## Proteome of parental human MCF-7 breast cancer cells (1 to 277 of 7777)

MCF-7 is an estrogen receptor-positive human breast adenocarcinoma cell line of luminal epithelial character. Here the drug-sensitive parental line, grown in standard serum-containing medium, was lysed whole and its proteins were measured by isobaric-tag mass spectrometry. It served as the reference for sublines made resistant to doxorubicin, paclitaxel or tamoxifen.

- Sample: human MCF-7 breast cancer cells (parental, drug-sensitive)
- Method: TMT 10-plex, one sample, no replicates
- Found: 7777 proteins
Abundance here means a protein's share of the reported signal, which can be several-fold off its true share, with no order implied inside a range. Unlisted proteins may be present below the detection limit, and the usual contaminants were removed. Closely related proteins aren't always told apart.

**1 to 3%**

| Gene | Protein name |
| --- | --- |
| KRT18 | Keratin, type I cytoskeletal 18 |

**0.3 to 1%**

| Gene | Protein name |
| --- | --- |
| ACTB | Actin, cytoplasmic 1 |
| AHNAK | Neuroblast differentiation-associated protein AHNAK |
| ATP5F1A | ATP synthase F(1) complex subunit alpha, mitochondrial |
| ENO1 | Alpha-enolase |
| FASN | Fatty acid synthase |
| FLNA | Filamin-A |
| H2BC12 | Histone H2B type 1-K |
| H4C1 | Histone H4 |
| HNRNPA2B1 | Heterogeneous nuclear ribonucleoproteins A2/B1 |
| HSP90AB1 | Heat shock protein HSP 90-beta |
| HSP90B1 | Endoplasmin |
| HSPA5 | Endoplasmic reticulum chaperone BiP |
| HSPA8 | Heat shock cognate 71 kDa protein |
| HSPA9 | Stress-70 protein, mitochondrial |
| HSPD1 | 60 kDa heat shock protein, mitochondrial |
| NCL | Nucleolin |
| P4HB | Protein disulfide-isomerase |
| PKM | Pyruvate kinase PKM |
| PLEC | Plectin |

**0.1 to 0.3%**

| Gene | Name |
| --- | --- |
| A0A1B0GU92 | Peptidase A1 domain-containing protein |
| ACTN4 | Actinin, alpha 4, isoform CRA_a |
| ALDOA | Fructose-bisphosphate aldolase A |
| ANXA2 | Annexin A2 |
| ATP1A1 | Sodium/potassium-transporting ATPase subunit alpha-1 |
| ATP2A2 | Sarcoplasmic/endoplasmic reticulum calcium ATPase 2 |
| ATP5F1B | ATP synthase F(1) complex subunit beta, mitochondrial |
| BCAP31 | B-cell receptor-associated protein 31 |
| CALM3 | Calmodulin-3 |
| CALR | Calreticulin |
| CANX | Calnexin |
| CCT8 | T-complex protein 1 subunit theta |
| CHD4 | DNA helicase |
| CLTC | Clathrin heavy chain |
| DDX21 | Nucleolar RNA helicase 2 |
| DDX46 | Probable ATP-dependent RNA helicase DDX46 |
| DDX5 | DEAD box protein 5 |
| DHX9 | ATP-dependent RNA helicase A |
| DSP | Desmoplakin |
| DYNC1H1 | Cytoplasmic dynein 1 heavy chain 1 |
| EEF1A1 | Elongation factor 1-alpha 1 |
| EEF1A2 | Elongation factor 1-alpha 2 |
| EEF2 | Elongation factor 2 |
| EPPK1 | Epiplakin |
| FLNB | Filamin-B |
| FLNC | Filamin-C |
| G6PD | Glucose-6-phosphate 1-dehydrogenase |
| GAPDH | Glyceraldehyde-3-phosphate dehydrogenase |
| GPD2 | Glycerol-3-phosphate dehydrogenase, mitochondrial |
| H1-4 | Histone H1.4 |
| H1-5 | Histone H1.5 |
| H2AC20 | Histone H2A type 2-C |
| H3-3A | Histone H3.3 |
| HADHA | Enoyl-CoA hydratase |
| HK1 | Hexokinase-1 |
| HNRNPC | Heterogeneous nuclear ribonucleoproteins C1/C2 |
| HNRNPH1 | Heterogeneous nuclear ribonucleoprotein H |
| HNRNPK | Heterogeneous nuclear ribonucleoprotein K |
| HNRNPL | Heterogeneous nuclear ribonucleoprotein L |
| HNRNPM | Heterogeneous nuclear ribonucleoprotein M |
| HNRNPU | Heterogeneous nuclear ribonucleoprotein U |
| HSP90AA1 | Heat shock protein HSP 90-alpha |
| HSPA1B | Heat shock 70 kDa protein 1B |
| HSPB1 | Heat shock protein beta-1 |
| HSPE1 | 10 kDa heat shock protein, mitochondrial |
| HYOU1 | Hypoxia up-regulated protein 1 |
| IDH2 | Isocitrate dehydrogenase [NADP], mitochondrial |
| ILF3 | Interleukin enhancer-binding factor 3 |
| IMMT | MICOS complex subunit MIC60 |
| IQGAP1 | Ras GTPase-activating-like protein IQGAP1 |
| LMNA | Prelamin-A/C |
| LMNB1 | Lamin-B1 |
| LRPPRC | Leucine-rich PPR motif-containing protein, mitochondrial |
| MATR3 | Matrin-3 |
| MDH2 | Malate dehydrogenase, mitochondrial |
| MKI67 | Proliferation marker protein Ki-67 |
| MYH9 | Myosin-9 |
| MYOF | Myoferlin |
| NONO | Non-POU domain-containing octamer-binding protein |
| NPM1 | Nucleophosmin |
| NUMA1 | Nuclear mitotic apparatus protein 1 |
| PABPC1 | Polyadenylate-binding protein |
| PARP1 | Poly [ADP-ribose] polymerase 1 |
| PDIA3 | Protein disulfide-isomerase A3 |
| PDIA4 | Protein disulfide-isomerase A4 |
| PGK1 | Phosphoglycerate kinase 1 |
| PHB2 | Prohibitin-2 |
| PPIA | Peptidyl-prolyl cis-trans isomerase A |
| PPIB | Peptidyl-prolyl cis-trans isomerase |
| PRDX1 | Peroxiredoxin-1 |
| PRKDC | DNA-dependent protein kinase catalytic subunit |
| PRPF8 | Pre-mRNA-processing-splicing factor 8 |
| RAB1B | Ras-related protein Rab-1B |
| RBMX | RNA-binding motif protein, X chromosome |
| RPL4 | Large ribosomal subunit protein uL4 |
| RPN1 | Dolichyl-diphosphooligosaccharide--protein glycosyltransferase subunit 1 |
| RPS27A | Ubiquitin-ribosomal protein eS31 fusion protein |
| RPS3 | Small ribosomal subunit protein uS3 |
| RPS3A | Small ribosomal subunit protein eS1 |
| RPS4X | Small ribosomal subunit protein eS4, X isoform |
| RRBP1 | Ribosome-binding protein 1 |
| SF3B1 | Splicing factor 3B subunit 1 |
| SFPQ | Splicing factor, proline- and glutamine-rich |
| SLC25A5 | ADP/ATP translocase 2 |
| SLC3A2 | 4F2 cell-surface antigen heavy chain |
| SMARCA5 | SWI/SNF-related matrix-associated actin-dependent regulator of chromatin subfamily A member 5 |
| SMC1A | Structural maintenance of chromosomes protein 1A |
| SMC3 | Structural maintenance of chromosomes protein 3 |
| SND1 | Staphylococcal nuclease domain-containing protein 1 |
| SNRNP200 | U5 small nuclear ribonucleoprotein 200 kDa helicase |
| SPTAN1 | Spectrin alpha chain, non-erythrocytic 1 |
| SPTBN1 | Spectrin beta chain, non-erythrocytic 1 |
| SRSF1 | Serine/arginine-rich splicing factor 1 |
| STIP1 | Stress-induced-phosphoprotein 1 |
| SYNCRIP | Heterogeneous nuclear ribonucleoprotein Q |
| TFRC | Transferrin receptor protein 1 |
| TKT | Transketolase |
| TOP1 | DNA topoisomerase 1 |
| TOP2A | DNA topoisomerase 2-alpha |
| TOP2B | DNA topoisomerase 2-beta |
| TPI1 | Triosephosphate isomerase |
| TPR | Nucleoprotein TPR |
| TRAP1 | Heat shock protein 75 kDa, mitochondrial |
| TRIM28 | Transcription intermediary factor 1-beta |
| TUBA1C | Tubulin alpha chain |
| TUBB4B | Tubulin beta-4B chain |
| TUFM | Elongation factor Tu, mitochondrial |
| VCP | Transitional endoplasmic reticulum ATPase |
| VDAC1 | Non-selective voltage-gated ion channel VDAC1 |
| VIM | Vimentin |
| YWHAE | 14-3-3 protein epsilon |
| YWHAZ | 14-3-3 protein zeta/delta |

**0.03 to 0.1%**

| Gene | Name |
| --- | --- |
| AARS1 | Alanine--tRNA ligase, cytoplasmic |
| ACADVL | Very long-chain specific acyl-CoA dehydrogenase, mitochondrial |
| ACO2 | Aconitate hydratase, mitochondrial |
| ACTN1 | Alpha-actinin-1 |
| ADAR | Double-stranded RNA-specific adenosine deaminase |
| AHCY | Adenosylhomocysteinase |
| AIFM1 | Apoptosis-inducing factor 1, mitochondrial |
| ALDH18A1 | Delta-1-pyrroline-5-carboxylate synthase |
| ANXA5 | Annexin A5 |
| ATP5PD | ATP synthase peripheral stalk subunit d, mitochondrial |
| BAZ1B | Tyrosine-protein kinase BAZ1B |
| C1QBP | Complement component 1 Q subcomponent-binding protein, mitochondrial |
| CBX3 | Chromobox protein homolog 3 |
| CCDC47 | PAT complex subunit CCDC47 |
| CCT2 | T-complex protein 1 subunit beta |
| CCT3 | T-complex protein 1 subunit gamma |
| CCT5 | T-complex protein 1 subunit epsilon |
| CCT7 | T-complex protein 1 subunit eta |
| CFL1 | Cofilin, non-muscle isoform |
| CKAP4 | Cytoskeleton-associated protein 4 |
| COX4I1 | Cytochrome c oxidase subunit 4 isoform 1, mitochondrial |
| CPNE3 | Copine-3 |
| CS | Citrate synthase, mitochondrial |
| CTNNA1 | Catenin alpha-1 |
| DDB1 | DNA damage-binding protein 1 |
| DDX23 | Probable ATP-dependent RNA helicase DDX23 |
| DDX27 | Probable ATP-dependent RNA helicase DDX27 |
| DDX39B | Spliceosome RNA helicase DDX39B |
| DDX3X | ATP-dependent RNA helicase DDX3X |
| DHX15 | ATP-dependent RNA helicase DHX15 |
| DLD | Dihydrolipoyl dehydrogenase, mitochondrial |
| ECHS1 | Enoyl-CoA hydratase, mitochondrial |
| EFTUD2 | 116 kDa U5 small nuclear ribonucleoprotein component |
| EIF3A | Eukaryotic translation initiation factor 3 subunit A |
| EIF4A1 | Eukaryotic initiation factor 4A-I |
| EIF4A3 | Eukaryotic initiation factor 4A-III |
| EIF4G1 | Eukaryotic translation initiation factor 4 gamma 1 |
| EIF5A | Eukaryotic translation initiation factor 5A |
| EPRS1 | Bifunctional glutamate/proline--tRNA ligase |
| ERP29 | Endoplasmic reticulum resident protein 29 |
| ESYT1 | Extended synaptotagmin-1 |
| ETFA | Electron transfer flavoprotein subunit alpha, mitochondrial |
| ETFB | Electron transfer flavoprotein subunit beta |
| EZR | Ezrin |
| FBL | rRNA 2'-O-methyltransferase fibrillarin |
| FH | Fumarate hydratase, mitochondrial |
| FKBP4 | Peptidyl-prolyl cis-trans isomerase FKBP4 |
| FTSJ3 | pre-rRNA 2'-O-ribose RNA methyltransferase FTSJ3 |
| FUBP1 | Far upstream element-binding protein 1 |
| GANAB | Neutral alpha-glucosidase AB |
| GCN1 | Stalled ribosome sensor GCN1 |
| GDI2 | Rab GDP dissociation inhibitor beta |
| GOLGB1 | Golgin subfamily B member 1 |
| GOT2 | Aspartate aminotransferase, mitochondrial |
| GPI | Glucose-6-phosphate isomerase |
| GTF2I | General transcription factor II-I |
| H1-10 | Histone H1.10 |
| HADHB | Trifunctional enzyme subunit beta, mitochondrial |
| HDLBP | High density lipoprotein binding protein (Vigilin), isoform CRA_a |
| HMGB1 | High mobility group protein B1 |
| HNRNPA1 | Heterogeneous nuclear ribonucleoprotein A1 |
| HNRNPA3 | Heterogeneous nuclear ribonucleoprotein A3 |
| HNRNPD | Heterogeneous nuclear ribonucleoprotein D0 |
| HNRNPR | Heterogeneous nuclear ribonucleoprotein R |
| HNRNPUL2 | Heterogeneous nuclear ribonucleoprotein U-like protein 2 |
| HSD17B10 | 3-hydroxyacyl-CoA dehydrogenase type-2 |
| HSD17B4 | Peroxisomal multifunctional enzyme type 2 |
| HSPA4 | Heat shock 70 kDa protein 4 |
| HSPH1 | Heat shock protein 105 kDa |
| ILF2 | Interleukin enhancer-binding factor 2 |
| KHSRP | Far upstream element-binding protein 2 |
| KPNB1 | Importin subunit beta-1 |
| KTN1 | Kinectin |
| LMNB2 | Lamin-B2 |
| LONP1 | Lon protease homolog, mitochondrial |
| LRRC59 | Leucine-rich repeat-containing protein 59 |
| MCM2 | DNA replication licensing factor MCM2 |
| MCM3 | DNA replication licensing factor MCM3 |
| MCM4 | DNA replication licensing factor MCM4 |
| MCM6 | DNA replication licensing factor MCM6 |
| MTHFD1 | C-1-tetrahydrofolate synthase, cytoplasmic |
| MYBBP1A | Myb-binding protein 1A |
| NHERF1 | Na(+)/H(+) exchange regulatory cofactor NHE-RF1 |
| NME1-NME2 | Nucleoside diphosphate kinase |
| NOLC1 | Nucleolar and coiled-body phosphoprotein 1 |
| NOP56 | Nucleolar protein 56 |
| NSF | Vesicle-fusing ATPase |
| NUP210 | Nuclear pore membrane glycoprotein 210 |
| OGDH | 2-oxoglutarate dehydrogenase complex component E1 |
| OPA1 | Dynamin-like GTPase OPA1, mitochondrial |
| PA2G4 | Proliferation-associated protein 2G4 |
| PDCD11 | Protein RRP5 homolog |
| PDIA6 | Protein disulfide-isomerase A6 |
| PFKP | ATP-dependent 6-phosphofructokinase, platelet type |
| PFN1 | Profilin-1 |
| PHB1 | Prohibitin 1 |
| PITRM1 | Presequence protease, mitochondrial |
| PNPT1 | Polyribonucleotide nucleotidyltransferase 1, mitochondrial |
| POR | NADPH--cytochrome P450 reductase |
| PRDX3 | Thioredoxin-dependent peroxide reductase, mitochondrial |
| PRKCSH | Glucosidase 2 subunit beta |
| PRPF6 | Pre-mRNA-processing factor 6 |
| RAB7A | Ras-related protein Rab-7a |
| RACK1 | Small ribosomal subunit protein RACK1 |
| RANBP2 | E3 SUMO-protein ligase RanBP2 |
| RBM14 | RNA-binding protein 14 |
| RPL23A | Large ribosomal subunit protein uL23 |
| RPL3 | Large ribosomal subunit protein uL3 |
| RPL5 | Large ribosomal subunit protein uL18 |
| RPL6 | Large ribosomal subunit protein eL6 |
| RPL7 | Large ribosomal subunit protein uL30 |
| RPL7A | Large ribosomal subunit protein eL8 |
| RPLP0 | Large ribosomal subunit protein uL10 |
| RPLP2 | Large ribosomal subunit protein P2 |
| RPS11 | Small ribosomal subunit protein uS17 |
| RPS13 | Small ribosomal subunit protein uS15 |
| RPS19 | Small ribosomal subunit protein eS19 |
| RPS2 | Small ribosomal subunit protein uS5 |
| RPS5 | 40S ribosomal protein S5 |
| RPS6 | Small ribosomal subunit protein eS6 |
| RPS8 | Small ribosomal subunit protein eS8 |
| RSL1D1 | Ribosomal L1 domain-containing protein 1 |
| RUVBL2 | RuvB-like 2 |
| SDHA | Succinate dehydrogenase [ubiquinone] flavoprotein subunit, mitochondrial |
| SF3B2 | Splicing factor 3B subunit 2 |
| SF3B3 | Splicing factor 3B subunit 3 |
| SHMT2 | Serine hydroxymethyltransferase, mitochondrial |
| SLC25A3 | Solute carrier family 25 member 3 |
| SRRT | Serrate RNA effector molecule homolog |
| SRSF3 | Serine/arginine-rich splicing factor 3 |
| SUPT16H | FACT complex subunit SPT16 |
| SYNE2 | Nesprin-2 |
| TCOF1 | Treacle protein |
| THRAP3 | Thyroid hormone receptor-associated protein 3 |
| TLN1 | Talin-1 |
| TMPO | Lamina-associated polypeptide 2, isoform alpha |
| TOMM40 | Mitochondrial import receptor subunit TOM40 homolog |
| TOMM70 | Mitochondrial import receptor subunit TOM70 |
| UBA1 | Ubiquitin-like modifier-activating enzyme 1 |
| UGGT1 | UDP-glucose:glycoprotein glucosyltransferase 1 |
| UQCRC1 | Cytochrome b-c1 complex subunit 1, mitochondrial |
| VCL | Vinculin |
| VDAC2 | Non-selective voltage-gated ion channel VDAC2 |
| XRCC5 | X-ray repair cross-complementing protein 5 |
| XRCC6 | X-ray repair cross-complementing protein 6 |

Keratin 18, the luminal epithelial intermediate filament, is the most abundant protein, followed by chaperones (HSPD1, HSPA9, HSPA8, HSP90AB1), histones, actin and glycolytic enzymes such as enolase and pyruvate kinase. Ki-67 and fatty acid synthase rank high, consistent with rapidly proliferating cancer cells.